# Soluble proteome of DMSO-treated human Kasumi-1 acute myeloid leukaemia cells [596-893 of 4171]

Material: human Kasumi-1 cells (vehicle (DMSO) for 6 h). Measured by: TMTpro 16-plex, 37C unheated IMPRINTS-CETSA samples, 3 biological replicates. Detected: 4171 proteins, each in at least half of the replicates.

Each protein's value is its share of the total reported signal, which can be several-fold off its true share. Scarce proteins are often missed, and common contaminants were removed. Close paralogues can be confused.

- Replication protein A 70 kDa DNA-binding subunit (RPA1); 0.04%
- Signal recognition particle subunit SRP72 (SRP72); 0.04%
- Small ribosomal subunit protein uS8 (RPS15A); 0.04%
- Geranylgeranyl transferase type-2 subunit alpha (RABGGTA); 0.04%
- Sorting nexin-6 (SNX6); 0.04%
- Zinc finger protein 638 (ZNF638); 0.04%
- Omega-amidase NIT2 (NIT2); 0.04%
- Amyloid beta A4 precursor protein-binding family B member 1-interacting protein (APBB1IP); 0.04%
- cAMP-dependent protein kinase type I-alpha regulatory subunit (PRKAR1A); 0.04%
- NEDD8-MDP1 readthrough (NEDD8-MDP1); 0.04%
- CTP synthase 1 (CTPS1); 0.04%
- Phosphoribosylformylglycinamidine synthase (PFAS); 0.04%
- ATP-dependent 6-phosphofructokinase, liver type (PFKL); 0.04%
- Eukaryotic initiation factor 4A-III (EIF4A3); 0.04%
- 116 kDa U5 small nuclear ribonucleoprotein component (EFTUD2); 0.04%
- 3-ketoacyl-CoA thiolase, mitochondrial (ACAA2); 0.04%
- 26S proteasome regulatory subunit 10B (PSMC6); 0.04%
- Rho GTPase-activating protein 25 (ARHGAP25); 0.04%
- Caprin-1 (CAPRIN1); 0.04%
- Large ribosomal subunit protein uL11 (RPL12); 0.04%
- Histone H4 (H4C1); 0.039%
- Serine/threonine-protein kinase TAO3 (TAOK3); 0.039%
- Pre-mRNA-processing factor 19 (PRPF19); 0.039%
- Translin-associated protein X (TSNAX); 0.039%
- Small ribosomal subunit protein eS6 (RPS6); 0.039%
- CWF19-like protein 1 (CWF19L1); 0.039%
- Ubiquitin carboxyl-terminal hydrolase 5 (USP5); 0.039%
- Cullin-4B (CUL4B); 0.039%
- Sorting nexin-5 (SNX5); 0.039%
- 1-phosphatidylinositol 4,5-bisphosphate phosphodiesterase gamma-2 (PLCG2); 0.039%
- Flap endonuclease 1 (FEN1); 0.039%
- Ubiquitin-like modifier-activating enzyme 6 (UBA6); 0.039%
- Transcription elongation factor A protein 1 (TCEA1); 0.039%
- Interleukin enhancer-binding factor 2 (ILF2); 0.039%
- Rho guanine nucleotide exchange factor 6 (ARHGEF6); 0.039%
- Exportin-T (XPOT); 0.039%
- Protein phosphatase 1 regulatory subunit 12A (PPP1R12A); 0.039%
- Apoptosis inhibitor 5 (API5); 0.039%
- Nucleolar and coiled-body phosphoprotein 1 (NOLC1); 0.039%
- Thioredoxin reductase 1, cytoplasmic (TXNRD1); 0.039%
- Activated RNA polymerase II transcriptional coactivator p15 (SUB1); 0.039%
- E3 ubiquitin-protein ligase BRE1B (RNF40); 0.039%
- Phosphoenolpyruvate carboxykinase [GTP], mitochondrial (PCK2); 0.038%
- Serine-threonine kinase receptor-associated protein (STRAP); 0.038%
- RNA-binding protein 12 (RBM12); 0.038%
- Dihydrolipoyllysine-residue succinyltransferase component of 2-oxoglutarate dehydrogenase complex, mitochondrial (DLST); 0.038%
- Serine/threonine-protein kinase 26 (STK26); 0.038%
- Ras-related protein Rab-11B (RAB11B); 0.038%
- Anamorsin (CIAPIN1); 0.038%
- Procollagen galactosyltransferase 1 (COLGALT1); 0.038%
- Glyoxylate reductase/hydroxypyruvate reductase (GRHPR); 0.038%
- Eukaryotic translation initiation factor 3 subunit I (EIF3I); 0.038%
- Large ribosomal subunit protein uL23 (RPL23A); 0.038%
- Proteasome subunit alpha type-2 (PSMA2); 0.038%
- 4-trimethylaminobutyraldehyde dehydrogenase (ALDH9A1); 0.038%
- Importin subunit alpha-1 (KPNA2); 0.038%
- Phosphatidylinositol transfer protein beta isoform (PITPNB); 0.038%
- Acetyl-CoA carboxylase 1 (ACACA); 0.038%
- RNA cytosine C(5)-methyltransferase NSUN2 (NSUN2); 0.038%
- Cleavage and polyadenylation specificity factor subunit 1 (CPSF1); 0.038%
- Elongin-B (ELOB); 0.038%
- Alpha-taxilin (TXLNA); 0.038%
- Ubiquitin-conjugating enzyme E2 N (UBE2N); 0.037%
- Ribonuclease H2 subunit B (RNASEH2B); 0.037%
- WASH complex subunit 2A (WASHC2A); 0.037%
- Twinfilin-2 (TWF2); 0.037%
- Peptidyl-prolyl cis-trans isomerase H (PPIH); 0.037%
- Histone-binding protein RBBP4 (RBBP4); 0.037%
- Cleavage stimulation factor subunit 2 tau variant (CSTF2T); 0.037%
- Pyruvate dehydrogenase E1 component subunit beta, mitochondrial (PDHB); 0.037%
- Leucine-rich repeat-containing protein 47 (LRRC47); 0.037%
- Histone H1.4 (H1-4); 0.037%
- Symplekin (SYMPK); 0.037%
- Chitinase domain-containing protein 1 (CHID1); 0.037%
- N-alpha-acetyltransferase 10 (NAA10); 0.037%
- Tubulin beta-4B chain (TUBB4B); 0.037%
- V-type proton ATPase catalytic subunit A (ATP6V1A); 0.037%
- (E3-independent) E2 ubiquitin-conjugating enzyme (UBE2O); 0.037%
- Aldehyde dehydrogenase family 16 member A1 (ALDH16A1); 0.037%
- Lipopolysaccharide-responsive and beige-like anchor protein (LRBA); 0.037%
- Nicotinate phosphoribosyltransferase (NAPRT); 0.037%
- Dynactin subunit 2 (DCTN2); 0.037%
- Methylthioribose-1-phosphate isomerase (MRI1); 0.037%
- SWI/SNF-related matrix-associated actin-dependent regulator of chromatin subfamily A member 4 (SMARCA4); 0.037%
- DnaJ homolog subfamily C member 2 (DNAJC2); 0.036%
- Prefoldin subunit 6 (PFDN6); 0.036%
- Transcription elongation regulator 1 (TCERG1); 0.036%
- 26S proteasome regulatory subunit 6B (PSMC4); 0.036%
- Branched-chain-amino-acid aminotransferase, cytosolic (BCAT1); 0.036%
- Ras-related C3 botulinum toxin substrate 2 (RAC2); 0.036%
- THO complex subunit 2 (THOC2); 0.036%
- Clathrin light chain A (CLTA); 0.036%
- Regulator of chromosome condensation (RCC1); 0.036%
- Complement component 1 Q subcomponent-binding protein, mitochondrial (C1QBP); 0.036%
- Tubulin--tyrosine ligase-like protein 12 (TTLL12); 0.036%
- Acyl-CoA-binding protein (DBI); 0.036%
- High mobility group protein B1 (HMGB1); 0.036%
- SWI/SNF complex subunit SMARCC2 (SMARCC2); 0.036%
- Mitochondrial import inner membrane translocase subunit TIM44 (TIMM44); 0.036%
- Glutathione S-transferase kappa 1 (GSTK1); 0.036%
- RNA-binding protein Raly (RALY); 0.036%
- Prefoldin subunit 3 (VBP1); 0.036%
- Ubiquitin carboxyl-terminal hydrolase 15 (USP15); 0.036%
- DnaJ homolog subfamily C member 14 (H0YHG0); 0.036%
- Xaa-Pro dipeptidase (PEPD); 0.036%
- Cleavage stimulation factor subunit 3 (CSTF3); 0.036%
- DNA mismatch repair protein Msh6 (MSH6); 0.036%
- mRNA cap guanine-N(7) methyltransferase (RNMT); 0.036%
- Translation initiation factor eIF2B subunit alpha (EIF2B1); 0.036%
- Proteasome subunit beta type-5 (PSMB5); 0.035%
- Oxysterol-binding protein 1 (OSBP); 0.035%
- Zinc finger CCCH domain-containing protein 15 (ZC3H15); 0.035%
- Small ribosomal subunit protein uS17 (RPS11); 0.035%
- MAP kinase-activated protein kinase 3 (MAPKAPK3); 0.035%
- Serine--tRNA ligase, cytoplasmic (SARS1); 0.035%
- Coronin-7 (CORO7); 0.035%
- Phenylalanine--tRNA ligase beta subunit (FARSB); 0.035%
- Small ribosomal subunit protein eS21 (RPS21); 0.035%
- U1 small nuclear ribonucleoprotein A (SNRPA); 0.035%
- Gamma-interferon-inducible protein 16 (IFI16); 0.035%
- Telomere-associated protein RIF1 (RIF1); 0.035%
- Aminoacyl tRNA synthase complex-interacting multifunctional protein 2 (AIMP2); 0.035%
- RNA polymerase II-associated protein 3 (RPAP3); 0.035%
- Tumor protein D54 (TPD52L2); 0.035%
- Clustered mitochondria protein homolog (CLUH); 0.035%
- Serine/threonine-protein phosphatase PP1-alpha catalytic subunit (PPP1CA); 0.035%
- Chromodomain-helicase-DNA-binding protein 1-like (CHD1L); 0.035%
- Large ribosomal subunit protein uL1 (RPL10A); 0.035%
- Endoplasmic reticulum aminopeptidase 1 (ERAP1); 0.035%
- Ethylmalonyl-CoA decarboxylase (ECHDC1); 0.035%
- WD repeat-containing protein 11 (WDR11); 0.034%
- Insulin-like growth factor 2 mRNA-binding protein 3 (IGF2BP3); 0.034%
- Prolyl 4-hydroxylase subunit alpha-1 (P4HA1); 0.034%
- Alpha-endosulfine (ENSA); 0.034%
- Nuclear ubiquitous casein and cyclin-dependent kinase substrate 1 (NUCKS1); 0.034%
- Developmentally-regulated GTP-binding protein 1 (DRG1); 0.034%
- Tyrosine-protein kinase BTK (BTK); 0.034%
- ATP-dependent RNA helicase DDX19A (DDX19A); 0.034%
- Alpha-aminoadipic semialdehyde dehydrogenase (ALDH7A1); 0.034%
- Pericentriolar material 1 protein (PCM1); 0.034%
- Ubiquitin carboxyl-terminal hydrolase isozyme L5 (UCHL5); 0.034%
- Tyrosine-protein phosphatase non-receptor type 11 (PTPN11); 0.034%
- Non-histone chromosomal protein HMG-17 (HMGN2); 0.034%
- Mitochondrial-processing peptidase subunit alpha (PMPCA); 0.034%
- Probable ATP-dependent RNA helicase DDX23 (DDX23); 0.034%
- Exportin-7 (XPO7); 0.034%
- LIM and SH3 domain protein 1 (LASP1); 0.034%
- DNA-directed RNA polymerase II subunit RPB1 (POLR2A); 0.033%
- Small ribosomal subunit protein eS28 (RPS28); 0.033%
- Large ribosomal subunit protein eL13 (RPL13); 0.033%
- Nuclear transport factor 2 (NUTF2); 0.033%
- Dedicator of cytokinesis protein 8 (DOCK8); 0.033%
- Nuclear pore complex protein Nup98-Nup96 (NUP98); 0.033%
- C-Jun-amino-terminal kinase-interacting protein 4 (SPAG9); 0.033%
- Small ribosomal subunit protein eS25 (RPS25); 0.033%
- Double-strand break repair protein MRE11 (MRE11); 0.033%
- Plastin-3 (PLS3); 0.033%
- Switch-associated protein 70 (SWAP70); 0.033%
- Vacuolar protein-sorting-associated protein 36 (VPS36); 0.033%
- N(G),N(G)-dimethylarginine dimethylaminohydrolase 1 (DDAH1); 0.033%
- Galactokinase (GALK1); 0.033%
- Medium-chain acyl-CoA ligase ACSF2, mitochondrial (ACSF2); 0.033%
- Melanoma-associated antigen D2 (MAGED2); 0.033%
- DnaJ homolog subfamily C member 8 (DNAJC8); 0.033%
- Nucleolysin TIAR (TIAL1); 0.033%
- FH1/FH2 domain-containing protein 1 (FHOD1); 0.033%
- Dihydrolipoyllysine-residue acetyltransferase component of pyruvate dehydrogenase complex, mitochondrial (DLAT); 0.032%
- Ras-related protein Rab-1A (RAB1A); 0.032%
- Splicing factor 1 (SF1); 0.032%
- Inactive C-alpha-formylglycine-generating enzyme 2 (SUMF2); 0.032%
- Epidermal growth factor receptor substrate 15-like 1 (EPS15L1); 0.032%
- DNA mismatch repair protein Msh2 (MSH2); 0.032%
- Proteasome activator complex subunit 2 (PSME2); 0.032%
- Protein TFG (TFG); 0.032%
- Protein transport protein Sec23B (SEC23B); 0.032%
- Zinc finger RNA-binding protein (ZFR); 0.032%
- Transcription elongation factor SPT5 (SUPT5H); 0.032%
- ADP-ribosylation factor GTPase-activating protein 2 (ARFGAP2); 0.032%
- cAMP-dependent protein kinase type II-alpha regulatory subunit (PRKAR2A); 0.032%
- Signal transducer and activator of transcription 1-alpha/beta (STAT1); 0.032%
- Serine/arginine-rich splicing factor 3 (SRSF3); 0.032%
- Alpha-2-macroglobulin receptor-associated protein (LRPAP1); 0.032%
- ATP-binding cassette sub-family F member 2 (ABCF2); 0.032%
- Exosome complex component 10 (EXOSC10); 0.032%
- 26S proteasome non-ATPase regulatory subunit 14 (PSMD14); 0.032%
- Mitotic checkpoint protein BUB3 (BUB3); 0.032%
- Large ribosomal subunit protein uL5 (RPL11); 0.032%
- Gem-associated protein 5 (GEMIN5); 0.032%
- Serine/threonine-protein kinase OSR1 (OXSR1); 0.032%
- Cysteine and glycine-rich protein 1 (CSRP1); 0.031%
- 2-oxoglutarate dehydrogenase complex component E1 (OGDH); 0.031%
- Large ribosomal subunit protein eL18 (RPL18); 0.031%
- Calumenin (CALU); 0.031%
- Splicing factor U2AF 65 kDa subunit (U2AF2); 0.031%
- Methionine adenosyltransferase 2 subunit beta (MAT2B); 0.031%
- UDP-N-acetylhexosamine pyrophosphorylase (UAP1); 0.031%
- RNA-binding protein 14 (RBM14); 0.031%
- Exosome complex exonuclease RRP44 (DIS3); 0.031%
- U4/U6.U5 tri-snRNP-associated protein 1 (SART1); 0.031%
- ERO1-like protein alpha (ERO1A); 0.031%
- Hydroxymethylglutaryl-CoA synthase, cytoplasmic (HMGCS1); 0.031%
- Ubiquitin carboxyl-terminal hydrolase 9X (USP9X); 0.031%
- Medium-chain specific acyl-CoA dehydrogenase, mitochondrial (ACADM); 0.031%
- Reticulocalbin-1 (RCN1); 0.031%
- Protein diaphanous homolog 2 (DIAPH2); 0.031%
- 26S proteasome non-ATPase regulatory subunit 7 (PSMD7); 0.031%
- Rho-associated protein kinase 2 (ROCK2); 0.031%
- Heat shock 70 kDa protein 14 (HSPA14); 0.031%
- Peroxisomal multifunctional enzyme type 2 (HSD17B4); 0.031%
- Large ribosomal subunit protein eL15 (RPL15); 0.031%
- COP9 signalosome complex subunit 4 (COPS4); 0.031%
- FACT complex subunit SPT16 (SUPT16H); 0.031%
- Peptidyl-prolyl cis-trans isomerase-like 1 (PPIL1); 0.031%
- Large ribosomal subunit protein uL16 (RPL10); 0.031%
- Cathepsin Z (CTSZ); 0.031%
- Cleavage and polyadenylation specificity factor subunit 2 (CPSF2); 0.031%
- Serine/threonine-protein phosphatase 2A catalytic subunit beta isoform (PPP2CB); 0.031%
- U2 small nuclear ribonucleoprotein A' (SNRPA1); 0.031%
- Adenosine kinase (ADK); 0.03%
- RNA cytidine acetyltransferase (NAT10); 0.03%
- CDKN2A-interacting protein (CDKN2AIP); 0.03%
- Cullin-2 (CUL2); 0.03%
- NEDD8-activating enzyme E1 regulatory subunit (NAE1); 0.03%
- Large ribosomal subunit protein eL30 (RPL30); 0.03%
- Isoleucine--tRNA ligase, mitochondrial (IARS2); 0.03%
- Transferrin receptor protein 1 (TFRC); 0.03%
- Cytoplasmic dynein 1 light intermediate chain 1 (DYNC1LI1); 0.03%
- Peptidyl-prolyl cis-trans isomerase F, mitochondrial (PPIF); 0.03%
- Histone H2AX (H2AX); 0.03%
- S-adenosylhomocysteine hydrolase-like protein 1 (AHCYL1); 0.03%
- Non-histone chromosomal protein HMG-14 (HMGN1); 0.03%
- Carboxymethylenebutenolidase homolog (CMBL); 0.03%
- Farnesyl pyrophosphate synthase (FDPS); 0.03%
- Proteasome subunit beta type-6 (PSMB6); 0.03%
- Glutamine--fructose-6-phosphate aminotransferase [isomerizing] 1 (GFPT1); 0.03%
- Cell division cycle 5-like protein (CDC5L); 0.03%
- TIP41-like protein (TIPRL); 0.03%
- Protein phosphatase 1 regulatory subunit 7 (PPP1R7); 0.03%
- Tetratricopeptide repeat protein 1 (TTC1); 0.03%
- Small ribosomal subunit protein eS7 (RPS7); 0.03%
- Histone deacetylase 1 (HDAC1); 0.03%
- Signal recognition particle subunit SRP54 (SRP54); 0.03%
- H/ACA ribonucleoprotein complex subunit DKC1 (DKC1); 0.03%
- Transcription elongation factor SPT6 (SUPT6H); 0.029%
- Cell growth-regulating nucleolar protein (LYAR); 0.029%
- 1-phosphatidylinositol 4,5-bisphosphate phosphodiesterase gamma-1 (PLCG1); 0.029%
- Cysteine--tRNA ligase, cytoplasmic (CARS1); 0.029%
- Lysine-specific histone demethylase 1A (KDM1A); 0.029%
- Small ribosomal subunit protein uS7 (RPS5); 0.029%
- Eukaryotic translation initiation factor 3 subunit F (EIF3F); 0.029%
- Probable ATP-dependent RNA helicase DDX6 (DDX6); 0.029%
- GrpE protein homolog 1, mitochondrial (GRPEL1); 0.029%
- Tubulin-folding cofactor B (TBCB); 0.029%
- Ubiquitin carboxyl-terminal hydrolase 7 (USP7); 0.029%
- Mixed lineage kinase domain-like protein (MLKL); 0.029%
- AP-2 complex subunit mu (AP2M1); 0.029%
- Engulfment and cell motility protein 1 (ELMO1); 0.029%
- V-type proton ATPase subunit B, brain isoform (ATP6V1B2); 0.029%
- Adenosine 5'-monophosphoramidase HINT1 (HINT1); 0.029%
- Tyrosine-protein kinase CSK (CSK); 0.029%
- 1-phosphatidylinositol 4,5-bisphosphate phosphodiesterase beta-3 (PLCB3); 0.029%
- Calponin-2 (CNN2); 0.029%
- Cytoplasmic FMR1-interacting protein 1 (CYFIP1); 0.029%
- Insulin-like growth factor 2 mRNA-binding protein 2 (IGF2BP2); 0.029%
- Cullin-1 (CUL1); 0.029%
- Core histone macro-H2A.1 (MACROH2A1); 0.029%
- Eukaryotic initiation factor 4A-II (EIF4A2); 0.029%
- Protein phosphatase 3 catalytic subunit alpha (PPP3CA); 0.029%
- Aflatoxin B1 aldehyde reductase member 2 (AKR7A2); 0.029%
- Protein SEC13 homolog (SEC13); 0.029%
- Serine/arginine-rich splicing factor 1 (SRSF1); 0.029%
- Glutaminase kidney isoform, mitochondrial (GLS); 0.028%
- ADP-ribosylation factor 4 (ARF4); 0.028%
- Small ribosomal subunit protein eS10 (RPS10); 0.028%
- Transforming acidic coiled-coil-containing protein 3 (TACC3); 0.028%
- Small glutamine-rich tetratricopeptide repeat-containing protein alpha (SGTA); 0.028%
- Importin-9 (IPO9); 0.028%
- RNA-binding protein 39 (RBM39); 0.028%
- RNA-binding protein 25 (RBM25); 0.028%
- SWI/SNF-related matrix-associated actin-dependent regulator of chromatin subfamily E member 1 (SMARCE1); 0.028%
- Methylosome subunit pICln (CLNS1A); 0.028%
- E3 ubiquitin-protein ligase BRE1A (RNF20); 0.028%
- Small nuclear ribonucleoprotein-associated proteins B and B' (SNRPB); 0.028%
- Serine/threonine-protein phosphatase 6 regulatory subunit 3 (PPP6R3); 0.028%
- Tubulin-specific chaperone D (TBCD); 0.028%
- Cleavage and polyadenylation specificity factor subunit 7 (CPSF7); 0.028%
- Cyclin-dependent kinase 11B (CDK11B); 0.028%
- Inositol-3-phosphate synthase 1 (ISYNA1); 0.028%
- Nucleobindin-2 (NUCB2); 0.028%
- pre-mRNA 3' end processing protein WDR33 (WDR33); 0.028%
- 26S proteasome non-ATPase regulatory subunit 5 (PSMD5); 0.028%
- Ubiquitin carboxyl-terminal hydrolase 10 (USP10); 0.028%
- Luc7-like protein 3 (LUC7L3); 0.028%
- Thymidine kinase, cytosolic (TK1); 0.028%
- U2 snRNP-associated SURP motif-containing protein (U2SURP); 0.028%
- Mitochondrial-processing peptidase subunit beta (PMPCB); 0.028%
- AT-rich interactive domain-containing protein 1A (ARID1A); 0.028%
- Nuclear pore complex protein Nup88 (NUP88); 0.028%